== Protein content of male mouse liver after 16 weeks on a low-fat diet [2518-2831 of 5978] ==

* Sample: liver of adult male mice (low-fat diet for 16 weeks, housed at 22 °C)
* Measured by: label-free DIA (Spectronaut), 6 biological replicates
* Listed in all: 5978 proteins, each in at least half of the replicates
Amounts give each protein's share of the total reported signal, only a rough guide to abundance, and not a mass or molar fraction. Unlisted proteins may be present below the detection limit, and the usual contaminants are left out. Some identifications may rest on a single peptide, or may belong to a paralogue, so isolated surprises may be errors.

rank	gene_name	description	share (ppm)	seen_in
2518	Hspa13	Heat shock 70 kDa protein 13	19	6/6
2519	Esyt1	Extended synaptotagmin-1	19	6/6
2520	Zc3hav1	Zinc finger CCCH-type antiviral protein 1	19	6/6
2521	Tns2	Tensin-2	19	6/6
2522	Plbd2	Putative phospholipase B-like 2	19	6/6
2523	Prpf19	Pre-mRNA-processing factor 19	19	6/6
2524	Slc39a7	Zinc transporter SLC39A7	18	6/6
2525	Mcfd2	Multiple coagulation factor deficiency protein 2 homolog	18	6/6
2526	Pnpla8	Calcium-independent phospholipase A2-gamma	18	6/6
2527	Sf1	Splicing factor 1	18	6/6
2528	Rap2a	Ras-related protein Rap-2a	18	6/6
2529	Timm23	Mitochondrial import inner membrane translocase subunit Tim23	18	6/6
2530	Xpnpep1	Xaa-Pro aminopeptidase 1	18	6/6
2531	Ece1	Endothelin-converting enzyme 1	18	6/6
2532	P01661	Ig kappa chain V-III region MOPC 63	18	5/6
2533	Gfm2	Ribosome-releasing factor 2, mitochondrial	18	6/6
2534	Src	Proto-oncogene tyrosine-protein kinase Src	18	6/6
2535	Mov10	Putative helicase MOV-10	18	6/6
2536	Csk	Tyrosine-protein kinase CSK	18	6/6
2537	FRRS1	Ferric-chelate reductase 1	18	6/6
2538	Lyn	Tyrosine-protein kinase Lyn	18	6/6
2539	Iscu	Iron-sulfur cluster assembly enzyme ISCU	18	6/6
2540	Babam1	BRISC and BRCA1-A complex member 1	18	6/6
2541	Ppp2cb	Serine/threonine-protein phosphatase 2A catalytic subunit beta isoform	18	6/6
2542	Fam3c	Protein FAM3C	18	6/6
2543	Mx1	Interferon-induced GTP-binding protein Mx1	18	5/6
2544	Pdk1	[Pyruvate dehydrogenase (acetyl-transferring)] kinase isozyme 1, mitochondrial	18	6/6
2545	Srrm1	Serine/arginine repetitive matrix protein 1	18	6/6
2546	Cul4a	Cullin-4A	18	6/6
2547	Dpy19l1	Protein C-mannosyl-transferase DPY19L1	18	6/6
2548	Gpld1	Phosphatidylinositol-glycan-specific phospholipase D	18	6/6
2549	Dip2b	Disco-interacting protein 2 homolog B	18	6/6
2550	Mrpl49	Large ribosomal subunit protein mL49	18	6/6
2551	Fam98b	Protein FAM98B	18	6/6
2552	Ecm1	Extracellular matrix protein 1	18	6/6
2553	Dlg1	Disks large homolog 1	18	6/6
2554	Scfd2	Sec1 family domain-containing protein 2	18	6/6
2555	Stat2	Signal transducer and activator of transcription 2	18	6/6
2556	Eea1	Early endosome antigen 1	18	6/6
2557	Galt	Galactose-1-phosphate uridylyltransferase	18	6/6
2558	Hmgcs1	Hydroxymethylglutaryl-CoA synthase, cytoplasmic	18	6/6
2559	Cdk17	Cyclin-dependent kinase 17	18	6/6
2560	Wasl	Actin nucleation-promoting factor WASL	18	6/6
2561	Icam1	Intercellular adhesion molecule 1	18	6/6
2562	Mrps17	Small ribosomal subunit protein uS17m	18	6/6
2563	Ctso	Cathepsin O	18	6/6
2564	Capn1	Calpain-1 catalytic subunit	18	6/6
2565	Hnrnpdl	Heterogeneous nuclear ribonucleoprotein D-like	18	6/6
2566	Col14a1	Collagen alpha-1(XIV) chain	18	6/6
2567	Ciao1	Probable cytosolic iron-sulfur protein assembly protein CIAO1	18	6/6
2568	Supt4h1a/Supt4h1b	Transcription elongation factor SPT4-A	18	6/6
2569	Mrpl14	Large ribosomal subunit protein uL14m	18	6/6
2570	Slc25a16	Solute carrier family 25 member 16	18	6/6
2571	Cdk5rap3	CDK5 regulatory subunit-associated protein 3	18	6/6
2572	Ube3a	Ubiquitin-protein ligase E3A	18	6/6
2573	Iba57	Iron-sulfur cluster assembly factor IBA57, mitochondrial	18	6/6
2574	Dio1	Type I iodothyronine deiodinase	18	6/6
2575	Ccdc51	Mitochondrial potassium channel	18	6/6
2576	Lamc1	Laminin subunit gamma-1	18	6/6
2577	Rhot2	Mitochondrial Rho GTPase 2	18	6/6
2578	Npepps	Puromycin-sensitive aminopeptidase	18	6/6
2579	Cr1l	Complement component receptor 1-like protein	17	6/6
2580	Cdc37	Hsp90 co-chaperone Cdc37	17	6/6
2581	Lrrc47	Leucine-rich repeat-containing protein 47	17	6/6
2582	Pex3	Peroxisomal biogenesis factor 3	17	6/6
2583	Dctn1	Dynactin subunit 1	17	6/6
2584	Ccar2	Cell cycle and apoptosis regulator protein 2	17	6/6
2585	Nudt2	Bis(5'-nucleosyl)-tetraphosphatase [asymmetrical]	17	6/6
2586	Selenof	Selenoprotein F	17	6/6
2587	Serping1	Plasma protease C1 inhibitor	17	6/6
2588	Ccz1	Vacuolar fusion protein CCZ1 homolog	17	6/6
2589	Deptor	DEP domain-containing mTOR-interacting protein	17	6/6
2590	Nob1	RNA-binding protein NOB1	17	5/6
2591	Pbdc1	Protein PBDC1	17	5/6
2592	Dnm3	Dynamin-3	17	6/6
2593	Mrps35	Small ribosomal subunit protein mS35	17	6/6
2594	Uap1l1	UDP-N-acetylhexosamine pyrophosphorylase-like protein 1	17	6/6
2595	Mapk3	Mitogen-activated protein kinase 3	17	6/6
2596	Xpnpep3	Xaa-Pro aminopeptidase 3	17	6/6
2597	Gyg1	Glycogenin-1	17	6/6
2598	Eml2	Echinoderm microtubule-associated protein-like 2	17	6/6
2599	Gosr1	Golgi SNAP receptor complex member 1	17	6/6
2600	Stx7	Syntaxin-7	17	6/6
2601	Spty2d1	Protein SPT2 homolog	17	5/6
2602	Sf3a1	Splicing factor 3A subunit 1	17	6/6
2603	Mrps18a	Large ribosomal subunit protein mL66	17	6/6
2604	Smpdl3a	Cyclic GMP-AMP phosphodiesterase SMPDL3A	17	6/6
2605	Mrpl15	Large ribosomal subunit protein uL15m	17	6/6
2606	Mrps27	Small ribosomal subunit protein mS27	17	6/6
2607	Mrpl20	Large ribosomal subunit protein bL20m	17	6/6
2608	Zfand6	AN1-type zinc finger protein 6	17	6/6
2609	Ano10	Anoctamin-10	17	6/6
2610	Pign	GPI ethanolamine phosphate transferase 1	17	4/6
2611	Ecpas	Proteasome adapter and scaffold protein ECM29	17	6/6
2612	Selenoo	Protein adenylyltransferase SelO, mitochondrial	17	6/6
2613	Stau1	Double-stranded RNA-binding protein Staufen homolog 1	17	6/6
2614	Mrpl23	Large ribosomal subunit protein uL23m	17	6/6
2615	Maip1	m-AAA protease-interacting protein 1, mitochondrial	17	6/6
2616	Actl6a	Actin-like protein 6A	17	6/6
2617	Slc31a1	High affinity copper uptake protein 1	17	6/6
2618	Cab39	Calcium-binding protein 39	17	6/6
2619	Ank3	Ankyrin-3	17	6/6
2620	Isg15	Ubiquitin-like protein ISG15	17	6/6
2621	Rab9a	Ras-related protein Rab-9A	17	6/6
2622	Ermp1	Endoplasmic reticulum metallopeptidase 1	17	6/6
2623	Afdn	Afadin	17	6/6
2624	Znf638	Zinc finger protein 638	17	6/6
2625	Lsm12	Protein LSM12	17	6/6
2626	Tagln	Transgelin	17	6/6
2627	Get3	ATPase GET3	17	6/6
2628	Ndufaf2	NADH dehydrogenase [ubiquinone] 1 alpha subcomplex assembly factor 2	17	6/6
2629	Erg28	Ergosterol biosynthetic protein 28 homolog	17	6/6
2630	Fndc3a	Fibronectin type-III domain-containing protein 3A	17	6/6
2631	Mycbp	c-Myc-binding protein	17	6/6
2632	Ppp4r4	Serine/threonine-protein phosphatase 4 regulatory subunit 4	16	4/6
2633	Gmpr2	GMP reductase 2	16	6/6
2634	Mrpl16	Large ribosomal subunit protein uL16m	16	6/6
2635	Tpd52	Tumor protein D52	16	6/6
2636	Saa4	Serum amyloid A-4 protein	16	6/6
2637	Fetub	Fetuin-B	16	6/6
2638	Syngr2	Synaptogyrin-2	16	6/6
2639	Spag9	C-Jun-amino-terminal kinase-interacting protein 4	16	6/6
2640	Tlcd2	TLC domain-containing protein 2	16	6/6
2641	Ppp2r2a	Serine/threonine-protein phosphatase 2A 55 kDa regulatory subunit B alpha isoform	16	6/6
2642	Lims2	LIM and senescent cell antigen-like-containing domain protein 2	16	6/6
2643	Creld1	Protein disulfide isomerase Creld1	16	6/6
2644	Mien1	Migration and invasion enhancer 1	16	6/6
2645	Cavin2	Caveolae-associated protein 2	16	6/6
2646	Fibp	Acidic fibroblast growth factor intracellular-binding protein	16	6/6
2647	Rsl1d1	Ribosomal L1 domain-containing protein 1	16	6/6
2648	Ctbp2	C-terminal-binding protein 2	16	6/6
2649	Galk2	N-acetylgalactosamine kinase	16	6/6
2650	Coq4	Ubiquinone biosynthesis protein COQ4 homolog, mitochondrial	16	6/6
2651	Mybbp1a	Myb-binding protein 1A	16	6/6
2652	Znf706	Zinc finger protein 706	16	6/6
2653	Nae1	NEDD8-activating enzyme E1 regulatory subunit	16	6/6
2654	Fis1	Mitochondrial fission 1 protein	16	6/6
2655	Pcmt1	Protein-L-isoaspartate(D-aspartate) O-methyltransferase	16	6/6
2656	Sdr39u1	Epimerase family protein SDR39U1	16	6/6
2657	Uck1	Uridine-cytidine kinase 1	16	6/6
2658	Ndufaf1	Complex I intermediate-associated protein 30, mitochondrial	16	6/6
2659	Coa7	Cytochrome c oxidase assembly factor 7	16	6/6
2660	Arpin	Arpin	16	6/6
2661	Flot2	Flotillin-2	16	6/6
2662	Drg2	Developmentally-regulated GTP-binding protein 2	16	6/6
2663	Mtco1	Cytochrome c oxidase subunit 1	16	6/6
2664	Mrpl50	Large ribosomal subunit protein mL50	16	6/6
2665	Inpp5f	Phosphatidylinositide phosphatase SAC2	16	6/6
2666	Prorsd1	Prolyl-tRNA synthetase associated domain-containing protein 1	16	6/6
2667	Fadd	FAS-associated death domain protein	16	6/6
2668	Rmnd1	Required for meiotic nuclear division protein 1 homolog	16	6/6
2669	Chmp1a	Charged multivesicular body protein 1a	16	6/6
2670	Anp32e	Acidic leucine-rich nuclear phosphoprotein 32 family member E	16	6/6
2671	Herpud1	Homocysteine-responsive endoplasmic reticulum-resident ubiquitin-like domain member 1 protein	16	6/6
2672	P01638	Ig kappa chain V-V region L6	16	6/6
2673	Palld	Palladin	16	6/6
2674	Ppp1cc	Serine/threonine-protein phosphatase PP1-gamma catalytic subunit	16	6/6
2675	Rigi	Antiviral innate immune response receptor RIG-I	16	6/6
2676	Rab4b	Ras-related protein Rab-4B	16	6/6
2677	Dcps	m7GpppX diphosphatase	16	6/6
2678	Nxt2	NTF2-related export protein 2	16	6/6
2679	Mrpl3	Large ribosomal subunit protein uL3m	16	6/6
2680	Pts	6-pyruvoyl tetrahydrobiopterin synthase	16	6/6
2681	Dnph1	5-hydroxymethyl-dUMP N-hydrolase	16	6/6
2682	Mesd	LRP chaperone MESD	16	6/6
2683	Mtnd4	NADH-ubiquinone oxidoreductase chain 4	16	6/6
2684	Mrpl53	Large ribosomal subunit protein mL53	16	6/6
2685	Mrpl44	Large ribosomal subunit protein mL44	16	6/6
2686	Higd1a	HIG1 domain family member 1A, mitochondrial	16	6/6
2687	Gna13	Guanine nucleotide-binding protein subunit alpha-13	16	6/6
2688	Prkra	Interferon-inducible double-stranded RNA-dependent protein kinase activator A	16	6/6
2689	Tstd3	Thiosulfate sulfurtransferase/rhodanese-like domain-containing protein 3	16	6/6
2690	Bst2	Bone marrow stromal antigen 2	16	6/6
2691	Nudt16	U8 snoRNA-decapping enzyme	16	6/6
2692	Mta3	Metastasis-associated protein MTA3	16	6/6
2693	Des	Desmin	16	6/6
2694	Mrps18b	Small ribosomal subunit protein mS40	16	6/6
2695	Pqbp1	Polyglutamine-binding protein 1	15	6/6
2696	Itih1	Inter-alpha-trypsin inhibitor heavy chain H1	15	6/6
2697	Gfpt1	Glutamine--fructose-6-phosphate aminotransferase [isomerizing] 1	15	6/6
2698	Ap3m1	AP-3 complex subunit mu-1	15	6/6
2699	Pak2	Serine/threonine-protein kinase PAK 2	15	6/6
2700	Apip	Methylthioribulose-1-phosphate dehydratase	15	6/6
2701	Vmp1	Vacuole membrane protein 1	15	6/6
2702	Slc7a2	Cationic amino acid transporter 2	15	6/6
2703	Ltf	Lactotransferrin	15	6/6
2704	Sf3a3	Splicing factor 3A subunit 3	15	6/6
2705	Fyco1	FYVE and coiled-coil domain-containing protein 1	15	6/6
2706	Sat2	Thialysine N-epsilon-acetyltransferase	15	6/6
2707	Ada	Adenosine deaminase	15	6/6
2708	Eps8l2	Epidermal growth factor receptor kinase substrate 8-like protein 2	15	6/6
2709	Chmp5	Charged multivesicular body protein 5	15	6/6
2710	Igkv5-48	Immunoglobulin kappa variable 5-48	15	6/6
2711	Tymp	Thymidine phosphorylase	15	6/6
2712	Nat8f7/Nat8f3	N-acetyltransferase family 8 member 7	15	6/6
2713	Ddx39a	ATP-dependent RNA helicase DDX39A	15	6/6
2714	Ubl4a	Ubiquitin-like protein 4A	15	6/6
2715	Rprd1b	Regulation of nuclear pre-mRNA domain-containing protein 1B	15	6/6
2716	Mtres1	Mitochondrial transcription rescue factor 1	15	6/6
2717	Hgsnat	Heparan-alpha-glucosaminide N-acetyltransferase	15	6/6
2718	Pfkm	ATP-dependent 6-phosphofructokinase, muscle type	15	6/6
2719	Msi2	RNA-binding protein Musashi homolog 2	15	6/6
2720	Cds2	Phosphatidate cytidylyltransferase 2	15	6/6
2721	Ndufaf4	NADH dehydrogenase [ubiquinone] 1 alpha subcomplex assembly factor 4	15	6/6
2722	Bche	Cholinesterase	15	6/6
2723	Myadm	Myeloid-associated differentiation marker	15	6/6
2724	Igkv9-120	Immunoglobulin kappa chain variable 9-120	15	5/6
2725	Mrpl40	Large ribosomal subunit protein mL40	15	6/6
2726	Sugt1	Protein SGT1 homolog	15	6/6
2727	Slc39a14	Metal cation symporter ZIP14	15	6/6
2728	Sh3glb1	Endophilin-B1	15	6/6
2729	Txn2	Thioredoxin, mitochondrial	15	6/6
2730	Erc1	ELKS/Rab6-interacting/CAST family member 1	15	6/6
2731	Mindy1	Ubiquitin carboxyl-terminal hydrolase MINDY-1	15	6/6
2732	Crat	Carnitine O-acetyltransferase	15	6/6
2733	Lgals8	Galectin-8	15	6/6
2734	P01630	Ig kappa chain V-II region 7S34.1	15	6/6
2735	Farp1	FERM, ARHGEF and pleckstrin domain-containing protein 1	15	6/6
2736	Nectin2	Nectin-2	15	6/6
2737	Mrpl46	Large ribosomal subunit protein mL46	15	6/6
2738	Mfn2	Mitofusin-2	15	6/6
2739	Wasf2	Actin-binding protein WASF2	15	6/6
2740	Acot2	Acyl-coenzyme A thioesterase 2, mitochondrial	15	6/6
2741	Psme3	Proteasome activator complex subunit 3	15	6/6
2742	Efl1	Elongation factor-like GTPase 1	15	6/6
2743	Sc5d	Lathosterol oxidase	15	6/6
2744	Gopc	Golgi-associated PDZ and coiled-coil motif-containing protein	15	6/6
2745	Pelp1	Proline-, glutamic acid- and leucine-rich protein 1	15	6/6
2746	Mtfr1l	Mitochondrial fission regulator 1-like	15	6/6
2747	Sec31b	Protein transport protein Sec31B	15	6/6
2748	Eif2b1	Translation initiation factor eIF2B subunit alpha	15	6/6
2749	Prkaa2	5'-AMP-activated protein kinase catalytic subunit alpha-2	15	6/6
2750	Pdxdc1	Pyridoxal-dependent decarboxylase domain-containing protein 1	15	6/6
2751	Ublcp1	Ubiquitin-like domain-containing CTD phosphatase 1	15	6/6
2752	C1s1	Complement C1s-1 subcomponent	15	6/6
2753	Tomm40	Mitochondrial import receptor subunit TOM40 homolog	15	6/6
2754	Coro1a	Coronin-1A	15	6/6
2755	Nudt21	Cleavage and polyadenylation specificity factor subunit 5	15	6/6
2756	C8b	Complement component C8 beta chain	15	6/6
2757	Rabggta	Geranylgeranyl transferase type-2 subunit alpha	15	6/6
2758	Ptpn11	Tyrosine-protein phosphatase non-receptor type 11	15	6/6
2759	Smarce1	SWI/SNF-related matrix-associated actin-dependent regulator of chromatin subfamily E member 1	15	6/6
2760	G6pdx	Glucose-6-phosphate 1-dehydrogenase X	15	6/6
2761	Dek	Protein DEK	15	6/6
2762	Nln	Neurolysin, mitochondrial	15	6/6
2763	Ghitm	Growth hormone-inducible transmembrane protein	15	6/6
2764	Eln	Elastin	15	6/6
2765	Csnk2b	Casein kinase II subunit beta	15	6/6
2766	Cd302	CD302 antigen	15	6/6
2767	Vnn1	Pantetheinase	15	6/6
2768	Vbp1	Prefoldin subunit 3	15	6/6
2769	Adpgk	ADP-dependent glucokinase	15	6/6
2770	Ppm1f	Protein phosphatase 1F	15	6/6
2771	Elovl2	Very long chain fatty acid elongase 2	15	6/6
2772	Cbx3	Chromobox protein homolog 3	15	6/6
2773	Sgpp1	Sphingosine-1-phosphate phosphatase 1	15	6/6
2774	Tap2	Antigen peptide transporter 2	15	6/6
2775	Abraxas2	BRISC complex subunit Abraxas 2	15	6/6
2776	Mrpl28	Large ribosomal subunit protein bL28m	15	6/6
2777	Yme1l1	ATP-dependent zinc metalloprotease YME1L1	15	6/6
2778	Snw1	SNW domain-containing protein 1	14	6/6
2779	Acsl4	Long-chain-fatty-acid--CoA ligase 4	14	6/6
2780	Gabarapl1	Gamma-aminobutyric acid receptor-associated protein-like 1	14	6/6
2781	Otulin	Ubiquitin thioesterase otulin	14	6/6
2782	Mrps31	Small ribosomal subunit protein mS31	14	6/6
2783	Csnk1a1	Casein kinase I isoform alpha	14	6/6
2784	Vamp7	Vesicle-associated membrane protein 7	14	6/6
2785	Bdh2	Dehydrogenase/reductase SDR family member 6	14	6/6
2786	Ppp1r14a	Protein phosphatase 1 regulatory subunit 14A	14	6/6
2787	Kif1b	Kinesin-like protein KIF1B	14	6/6
2788	Lcat	Phosphatidylcholine-sterol acyltransferase	14	6/6
2789	Mpp7	MAGUK p55 subfamily member 7	14	4/6
2790	Ezr	Ezrin	14	6/6
2791	Fuom	Fucose mutarotase	14	6/6
2792	Pank3	Pantothenate kinase 3	14	6/6
2793	Slc12a7	Solute carrier family 12 member 7	14	6/6
2794	Ccdc25	Coiled-coil domain-containing protein 25	14	6/6
2795	Enpp3	Ectonucleotide pyrophosphatase/phosphodiesterase family member 3	14	6/6
2796	Hspa2	Heat shock-related 70 kDa protein 2	14	6/6
2797	Cops2	COP9 signalosome complex subunit 2	14	6/6
2798	Ctbp1	C-terminal-binding protein 1	14	6/6
2799	Abcf2	ATP-binding cassette sub-family F member 2	14	6/6
2800	Pir	Pirin	14	6/6
2801	Prkar1a	cAMP-dependent protein kinase type I-alpha regulatory subunit	14	6/6
2802	Srrm2	Serine/arginine repetitive matrix protein 2	14	6/6
2803	Kras	GTPase KRas	14	6/6
2804	Klkb1	Plasma kallikrein	14	6/6
2805	Ppox	Protoporphyrinogen oxidase	14	6/6
2806	Gosr2	Golgi SNAP receptor complex member 2	14	6/6
2807	Fip1l1	Pre-mRNA 3'-end-processing factor FIP1	14	6/6
2808	Fmo2	Dimethylaniline monooxygenase [N-oxide-forming] 2	14	6/6
2809	Sdf2	Stromal cell-derived factor 2	14	6/6
2810	Rab22a	Ras-related protein Rab-22A	14	6/6
2811	Abcb10	ATP-binding cassette sub-family B member 10, mitochondrial	14	6/6
2812	Ssrp1	FACT complex subunit SSRP1	14	6/6
2813	Fcgrt	IgG receptor FcRn large subunit p51	14	6/6
2814	Metap2	Methionine aminopeptidase 2	14	6/6
2815	Bckdk	Branched-chain alpha-ketoacid dehydrogenase kinase	14	6/6
2816	Inpp1	Inositol polyphosphate 1-phosphatase	14	6/6
2817	Dgat1	Diacylglycerol O-acyltransferase 1	14	6/6
2818	Oxnad1	Oxidoreductase NAD-binding domain-containing protein 1	14	6/6
2819	Pld4	5'-3' exonuclease PLD4	14	6/6
2820	Timmdc1	Complex I assembly factor TIMMDC1, mitochondrial	14	6/6
2821	Nhlrc2	NHL repeat-containing protein 2	14	6/6
2822	Syap1	Synapse-associated protein 1	14	6/6
2823	Mrpl47	Large ribosomal subunit protein uL29m	14	6/6
2824	Plxnb2	Plexin-B2	14	6/6
2825	Skic8	Superkiller complex protein 8	14	6/6
2826	Lars2	Probable leucine--tRNA ligase, mitochondrial	14	6/6
2827	Snf8	Vacuolar-sorting protein SNF8	14	6/6
2828	Nedd4l	E3 ubiquitin-protein ligase NEDD4-like	14	6/6
2829	Baiap2	BAR/IMD domain-containing adapter protein 2	14	6/6
2830	Rabac1	Prenylated Rab acceptor protein 1	14	6/6
2831	Tiprl	TIP41-like protein	14	6/6